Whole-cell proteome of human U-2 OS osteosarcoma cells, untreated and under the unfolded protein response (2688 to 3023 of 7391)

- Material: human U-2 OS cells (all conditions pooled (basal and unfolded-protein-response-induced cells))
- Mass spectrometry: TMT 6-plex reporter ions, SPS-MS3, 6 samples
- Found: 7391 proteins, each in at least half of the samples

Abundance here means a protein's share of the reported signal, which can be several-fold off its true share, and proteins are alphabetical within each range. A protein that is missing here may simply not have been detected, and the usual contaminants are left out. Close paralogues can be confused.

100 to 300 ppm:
- ACTC1, Actin, alpha cardiac muscle 1
- BAZ2A, Bromodomain adjacent to zinc finger domain protein 2A
- BCL9L, B-cell CLL/lymphoma 9-like protein
- C1orf198, Uncharacterized protein C1orf198
- CADM3, Cell adhesion molecule 3
- CD2BP2, CD2 antigen cytoplasmic tail-binding protein 2
- CHD3, Chromodomain-helicase-DNA-binding protein 3
- CHEK1, Serine/threonine-protein kinase Chk1
- CNOT3, CCR4-NOT transcription complex subunit 3
- COL6A2, Collagen alpha-2(VI) chain
- DDRGK1, DDRGK domain-containing protein 1
- DNAJA3, DnaJ homolog subfamily A member 3, mitochondrial
- DUS2, tRNA-dihydrouridine(20) synthase [NAD(P)+]-like
- DVL2, Segment polarity protein dishevelled homolog DVL-2
- EDF1, Endothelial differentiation-related factor 1
- ELOA, Elongin-A
- EML3, Echinoderm microtubule-associated protein-like 3
- ESYT2, Extended synaptotagmin-2
- FNBP1L, Formin-binding protein 1-like
- GGA1, ADP-ribosylation factor-binding protein GGA1
- HMGA1, High mobility group protein HMG-I/HMG-Y
- KIAA1217, Sickle tail protein homolog
- KNL1, Outer kinetochore KNL1 complex subunit KNL1
- MAK16, Protein MAK16 homolog
- MMP14, Matrix metalloproteinase-14
- MVK, Mevalonate kinase
- NACC1, Nucleus accumbens-associated protein 1
- PARP2, Poly [ADP-ribose] polymerase 2
- PHPT1, 14 kDa phosphohistidine phosphatase
- PIN1, Peptidyl-prolyl cis-trans isomerase NIMA-interacting 1
- POGLUT2, Protein O-glucosyltransferase 2
- PPM1D, Protein phosphatase 1D
- PRP4K, Serine/threonine-protein kinase PRP4 homolog
- PRPSAP1, Phosphoribosyl pyrophosphate synthase-associated protein 1
- RPA3, Replication protein A 14 kDa subunit
- RPS27L, Ribosomal protein eS27-like
- SIPA1L1, Signal-induced proliferation-associated 1-like protein 1
- SPC24, Kinetochore protein Spc24
- SRSF10, Serine/arginine-rich splicing factor 10
- SYNJ2, Synaptojanin-2
- TBCC, Tubulin-specific chaperone C
- TERF2IP, Telomeric repeat-binding factor 2-interacting protein 1
- UBE2L3, Ubiquitin-conjugating enzyme E2 L3
- UBXN6, UBX domain-containing protein 6
- ZC3H13, Zinc finger CCCH domain-containing protein 13

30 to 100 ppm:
- ACADSB, Short/branched chain specific acyl-CoA dehydrogenase, mitochondrial
- ACOT9, Acyl-coenzyme A thioesterase 9, mitochondrial
- ACSF2, Medium-chain acyl-CoA ligase ACSF2, mitochondrial
- ADA, Adenosine deaminase
- ADISSP, Adipose-secreted signaling protein
- ADRM1, Proteasomal ubiquitin receptor ADRM1
- AGRN, Agrin
- AJUBA, LIM domain-containing protein ajuba
- ALDH1L2, Mitochondrial 10-formyltetrahydrofolate dehydrogenase
- ANAPC2, Anaphase-promoting complex subunit 2
- ANAPC5, Anaphase-promoting complex subunit 5
- ANKZF1, tRNA endonuclease ANKZF1
- APPL2, DCC-interacting protein 13-beta
- ARAF, Serine/threonine-protein kinase A-Raf
- ARHGAP17, Rho GTPase-activating protein 17
- ATL1, Atlastin-1
- ATP2B1, Plasma membrane calcium-transporting ATPase 1
- ATP2B4, Plasma membrane calcium-transporting ATPase 4
- ATP5IF1, ATPase inhibitor, mitochondrial
- AUP1, Lipid droplet-regulating VLDL assembly factor AUP1
- AXL, Tyrosine-protein kinase receptor UFO
- B2M, Beta-2-microglobulin
- BAG5, BAG family molecular chaperone regulator 5
- BAZ2B, Bromodomain adjacent to zinc finger domain protein 2B
- BCS1L, Mitochondrial chaperone BCS1
- BLTP3A, Bridge-like lipid transfer protein family member 3A
- BOLA2, BolA-like protein 2
- BUD31, Protein BUD31 homolog
- CADM1, Cell adhesion molecule 1
- CANT1, Soluble calcium-activated nucleotidase 1
- CBFB, Core-binding factor subunit beta
- CCDC51, Mitochondrial potassium channel
- CDKAL1, Threonylcarbamoyladenosine tRNA methylthiotransferase
- CDKN2AIP, CDKN2A-interacting protein
- CENPC, Centromere protein C
- CFDP1, Craniofacial development protein 1
- CHEK2, Serine/threonine-protein kinase Chk2
- CHMP4A, Charged multivesicular body protein 4a
- CKAP2, Cytoskeleton-associated protein 2
- CNOT10, CCR4-NOT transcription complex subunit 10
- COG5, Conserved oligomeric Golgi complex subunit 5
- COMMD3, COMM domain-containing protein 3
- COPS7A, COP9 signalosome complex subunit 7a
- CPSF4, Cleavage and polyadenylation specificity factor subunit 4
- CSTF1, Cleavage stimulation factor subunit 1
- CTSA, Lysosomal protective protein
- CTSZ, Cathepsin Z
- CTU2, Cytoplasmic tRNA 2-thiolation protein 2
- CZIB, CXXC motif containing zinc binding protein
- DBI, Acyl-CoA-binding protein
- DBR1, Lariat debranching enzyme
- DCP1A, mRNA-decapping enzyme 1A
- DCP1B, mRNA-decapping enzyme 1B
- DDI2, Protein DDI1 homolog 2
- DDX28, Probable ATP-dependent RNA helicase DDX28
- DHODH, Dihydroorotate dehydrogenase (quinone), mitochondrial
- DIABLO, Diablo IAP-binding mitochondrial protein
- DNAJB2, DnaJ homolog subfamily B member 2
- DNASE2, Deoxyribonuclease-2-alpha
- DNMBP, Dynamin-binding protein
- DOHH, Deoxyhypusine hydroxylase
- DPM1, Dolichol-phosphate mannosyltransferase subunit 1
- DSCC1, Sister chromatid cohesion protein DCC1
- DTD1, D-aminoacyl-tRNA deacylase 1
- ECT2, Protein ECT2
- EHMT2, Histone-lysine N-methyltransferase EHMT2
- EIF4A2, Eukaryotic initiation factor 4A-II
- EIF4G3, Eukaryotic translation initiation factor 4 gamma 3
- ELP6, Elongator complex protein 6
- EMC2, ER membrane protein complex subunit 2
- ENOPH1, Enolase-phosphatase E1
- ERAL1, GTPase Era, mitochondrial
- FAM210A, Protein FAM210A
- FASTKD2, FAST kinase domain-containing protein 2, mitochondrial
- FDPS, Farnesyl pyrophosphate synthase
- FN3KRP, Ketosamine-3-kinase
- FXN, Frataxin, mitochondrial
- GGA3, ADP-ribosylation factor-binding protein GGA3
- GGCX, Vitamin K-dependent gamma-carboxylase
- GINS2, DNA replication complex GINS protein PSF2
- GMDS, GDP-mannose 4,6 dehydratase
- GNL3L, Guanine nucleotide-binding protein-like 3-like protein
- GOLGA5, Golgin subfamily A member 5
- GOPC, Golgi-associated PDZ and coiled-coil motif-containing protein
- GPATCH8, G patch domain-containing protein 8
- GPRC5A, Retinoic acid-induced protein 3
- GTF3C2, General transcription factor 3C polypeptide 2
- GYG1, Glycogenin-1
- HCCS, Holocytochrome c-type synthase
- HDAC2, Histone deacetylase 2
- HDGFL3, Hepatoma-derived growth factor-related protein 3
- HELZ, Probable helicase with zinc finger domain
- HIF1AN, Hypoxia-inducible factor 1-alpha inhibitor
- HMBS, Porphobilinogen deaminase
- HMCES, Abasic site processing protein HMCES
- HMGN5, High mobility group nucleosome-binding domain-containing protein 5
- HSF1, Heat shock factor protein 1
- HSPB8, Heat shock protein beta-8
- HTATIP2, Protein HTATIP2
- IDH3B, Isocitrate dehydrogenase [NAD] subunit beta, mitochondrial
- IMP4, U3 small nucleolar ribonucleoprotein protein IMP4
- INPP5F, Phosphatidylinositide phosphatase SAC2
- IRAK1, Interleukin-1 receptor-associated kinase 1
- IREB2, Iron-responsive element-binding protein 2
- IRF2BPL, Probable E3 ubiquitin-protein ligase IRF2BPL
- ISOC1, Isochorismatase domain-containing protein 1
- IVD, Isovaleryl-CoA dehydrogenase, mitochondrial
- JMJD1C, Probable JmjC domain-containing histone demethylation protein 2C
- KAT8, Histone acetyltransferase KAT8
- KATNAL1, Katanin p60 ATPase-containing subunit A-like 1
- KEAP1, Kelch-like ECH-associated protein 1
- KIF1C, Kinesin-like protein KIF1C
- KIF20A, Kinesin-like protein KIF20A
- KNSTRN, Small kinetochore-associated protein
- KYAT3, Kynurenine--oxoglutarate transaminase 3
- L3HYPDH, Trans-3-hydroxy-L-proline dehydratase
- LAMB3, Laminin subunit beta-3
- LENG8, Leukocyte receptor cluster member 8
- LPCAT1, Lysophosphatidylcholine acyltransferase 1
- LRCH3, DISP complex protein LRCH3
- LRCH4, Leucine-rich repeat and calponin homology domain-containing protein 4
- LRSAM1, E3 ubiquitin-protein ligase LRSAM1
- LYPLA1, Acyl-protein thioesterase 1
- MAN1B1, Endoplasmic reticulum mannosyl-oligosaccharide 1,2-alpha-mannosidase
- MAP4K5, Mitogen-activated protein kinase kinase kinase kinase 5
- MAPK3, Mitogen-activated protein kinase 3
- MBNL1, Muscleblind-like protein 1
- MED16, Mediator of RNA polymerase II transcription subunit 16
- METTL1, tRNA (guanine-N(7)-)-methyltransferase
- METTL17, Ribosome assembly protein METTL17, mitochondrial
- MGAT2, Alpha-1,6-mannosyl-glycoprotein 2-beta-N-acetylglucosaminyltransferase
- MGME1, Mitochondrial genome maintenance exonuclease 1
- MIF, Macrophage migration inhibitory factor
- MIS18A, Protein Mis18-alpha
- MOB1B, MOB kinase activator 1B
- MPG, DNA-3-methyladenine glycosylase
- MPHOSPH8, M-phase phosphoprotein 8
- MPI, Mannose-6-phosphate isomerase
- MRPL58, Large ribosomal subunit protein mL62
- MRPS16, Small ribosomal subunit protein bS16m
- MRPS17, Small ribosomal subunit protein uS17m
- MRPS25, Small ribosomal subunit protein mS25
- MRPS7, Small ribosomal subunit protein uS7m
- MT-CO2, Cytochrome c oxidase subunit 2
- MTCH2, Mitochondrial carrier homolog 2
- MTMR12, Myotubularin-related protein 12
- MTMR2, Phosphatidylinositol-3,5-bisphosphate 3-phosphatase MTMR2
- MYEF2, Myelin expression factor 2
- MYL12B, Myosin regulatory light chain 12B
- MYL6B, Myosin light chain 6B
- MYO19, Unconventional myosin-XIX
- MYO1D, Unconventional myosin-Id
- NAA10, N-alpha-acetyltransferase 10
- NCDN, Neurochondrin
- NDE1, Nuclear distribution protein nudE homolog 1
- NDRG3, Protein NDRG3
- NDUFAF2, NADH dehydrogenase [ubiquinone] 1 alpha subcomplex assembly factor 2
- NEDD4, E3 ubiquitin-protein ligase NEDD4
- NEDD4L, E3 ubiquitin-protein ligase NEDD4-like
- NEK7, Serine/threonine-protein kinase Nek7
- NEK9, Serine/threonine-protein kinase Nek9
- NELFE, Negative elongation factor E
- NEPRO, Nucleolus and neural progenitor protein
- NEU1, Sialidase-1
- NFIC, Nuclear factor 1 C-type
- NFS1, Cysteine desulfurase
- NME3, Nucleoside diphosphate kinase 3
- NOTCH2, Neurogenic locus notch homolog protein 2
- NOVA2, RNA-binding protein Nova-2
- NSRP1, Nuclear speckle splicing regulatory protein 1
- NUCKS1, Nuclear ubiquitous casein and cyclin-dependent kinase substrate 1
- NUP210, Nuclear pore membrane glycoprotein 210
- ODR4, Protein odr-4 homolog
- OSBPL10, Oxysterol-binding protein-related protein 10
- OTUD7B, OTU domain-containing protein 7B
- P3H3, Prolyl 3-hydroxylase 3
- PACS1, Phosphofurin acidic cluster sorting protein 1
- PAIP1, Polyadenylate-binding protein-interacting protein 1
- PALS1, Protein PALS1
- PCBP4, Poly(rC)-binding protein 4
- PDCD6, Programmed cell death protein 6
- PDLIM1, PDZ and LIM domain protein 1
- PFKFB2, 6-phosphofructo-2-kinase/fructose-2,6-bisphosphatase 2
- PKN1, Serine/threonine-protein kinase N1
- PLA2G15, Lysosomal phospholipase A and acyltransferase
- PMS1, PMS1 protein homolog 1
- PMS2, Mismatch repair endonuclease PMS2
- POLR1C, DNA-directed RNA polymerases I and III subunit RPAC1
- POLR2G, DNA-directed RNA polymerase II subunit RPB7
- POLR3C, DNA-directed RNA polymerase III subunit RPC3
- PPIL3, Peptidyl-prolyl cis-trans isomerase-like 3
- PPIL4, Peptidyl-prolyl cis-trans isomerase-like 4
- PPP1CA, Serine/threonine-protein phosphatase PP1-alpha catalytic subunit
- PPP2R2A, Serine/threonine-protein phosphatase 2A 55 kDa regulatory subunit B alpha isoform
- PPP4C, Serine/threonine-protein phosphatase 4 catalytic subunit
- PRKAA1, 5'-AMP-activated protein kinase catalytic subunit alpha-1
- PRPF39, Pre-mRNA-processing factor 39
- PRPSAP2, Phosphoribosyl pyrophosphate synthase-associated protein 2
- PRRC1, Protein PRRC1
- PTGR1, Prostaglandin reductase 1
- PTGR2, Prostaglandin reductase 2
- QRICH1, Transcriptional regulator QRICH1
- QTRT1, Queuine tRNA-ribosyltransferase catalytic subunit 1
- QTRT2, Queuine tRNA-ribosyltransferase accessory subunit 2
- RAB11FIP5, Rab11 family-interacting protein 5
- RABL2B, Rab-like protein 2B
- RABL6, Rab-like protein 6
- RANBP6, Ran-binding protein 6
- RAPH1, Ras-associated and pleckstrin homology domains-containing protein 1
- RAVER1, Ribonucleoprotein PTB-binding 1
- RBBP5, Retinoblastoma-binding protein 5
- RBM42, RNA-binding protein 42
- RNF114, E3 ubiquitin-protein ligase RNF114
- RPP38, Ribonuclease P protein subunit p38
- RPP40, Ribonuclease P protein subunit p40
- RPS15, Small ribosomal subunit protein uS19
- RPTOR, Regulatory-associated protein of mTOR
- RRAS2, Ras-related protein R-Ras2
- RRP7A, Ribosomal RNA-processing protein 7 homolog A
- RUNX1, Runt-related transcription factor 1
- RXRB, Retinoic acid receptor RXR-beta
- RYBP, RING1 and YY1-binding protein
- SAP18, Histone deacetylase complex subunit SAP18
- SDAD1, Protein SDA1 homolog
- SEC14L2, SEC14-like protein 2
- SEC62, Translocation protein SEC62
- SEH1L, Nucleoporin SEH1
- SERPINB8, Serpin B8
- SETD3, Actin-histidine N-methyltransferase
- SH3PXD2A, SH3 and PX domain-containing protein 2A
- SHOC2, Leucine-rich repeat protein SHOC-2
- SLC7A5, Large neutral amino acids transporter small subunit 1
- SMC6, Structural maintenance of chromosomes protein 6
- SMTN, Smoothelin
- SNRPB2, U2 small nuclear ribonucleoprotein B''
- SNX12, Sorting nexin-12
- SNX27, Sorting nexin-27
- SP1, Transcription factor Sp1
- SPART, Spartin
- SPC25, Kinetochore protein Spc25
- SPRYD4, SPRY domain-containing protein 4
- SPTLC2, Serine palmitoyltransferase 2
- SQSTM1, Sequestosome-1
- SRCAP, Helicase SRCAP
- SSR4, Translocon-associated protein subunit delta
- STAG2, Cohesin subunit SA-2
- STEAP3, Metalloreductase STEAP3
- STRIP1, Striatin-interacting protein 1
- STX7, Syntaxin-7
- STXBP3, Syntaxin-binding protein 3
- SUFU, Suppressor of fused homolog
- SUN2, SUN domain-containing protein 2
- SZRD1, SUZ RNA-binding domain-containing
- TAF10, Transcription initiation factor TFIID subunit 10
- TAX1BP1, Tax1-binding protein 1
- TBL1XR1, F-box-like/WD repeat-containing protein TBL1XR1
- TFB2M, Dimethyladenosine transferase 2, mitochondrial
- TGFB2, Transforming growth factor beta-2 proprotein
- TGIF2LX, Homeobox protein TGIF2LX
- TIMMDC1, Complex I assembly factor TIMMDC1, mitochondrial
- TOX4, TOX high mobility group box family member 4
- TPM3, Tropomyosin alpha-3 chain
- TRA2B, Transformer-2 protein homolog beta
- TRIM26, Tripartite motif-containing protein 26
- TRIR, Telomerase RNA component interacting RNase
- TRNAU1AP, tRNA selenocysteine 1-associated protein 1
- TRUB1, Pseudouridylate synthase TRUB1
- TSEN34, tRNA-splicing endonuclease subunit Sen34
- TTI1, TELO2-interacting protein 1 homolog
- TUT4, Terminal uridylyltransferase 4
- UBE2E1, Ubiquitin-conjugating enzyme E2 E1
- UBE2S, Ubiquitin-conjugating enzyme E2 S
- UFSP2, Ufm1-specific protease 2
- USP8, Ubiquitin carboxyl-terminal hydrolase 8
- UTP18, U3 small nucleolar RNA-associated protein 18 homolog
- VARS2, Valine--tRNA ligase, mitochondrial
- VPS16, Vacuolar protein sorting-associated protein 16 homolog
- VPS33A, Vacuolar protein sorting-associated protein 33A
- VPS45, Vacuolar protein sorting-associated protein 45
- VPS53, Vacuolar protein sorting-associated protein 53 homolog
- WDR55, WD repeat-containing protein 55
- WIPI2, WD repeat domain phosphoinositide-interacting protein 2
- WRAP53, Telomerase Cajal body protein 1
- XPC, DNA repair protein complementing XP-C cells
- XPO4, Exportin-4
- YTHDF1, YTH domain-containing family protein 1
- YWHAG, 14-3-3 protein gamma
- ZC3H7A, Zinc finger CCCH domain-containing protein 7A
- ZC3H7B, Zinc finger CCCH domain-containing protein 7B
- ZC3HC1, Zinc finger C3HC-type protein 1
- ZHX1, Zinc fingers and homeoboxes protein 1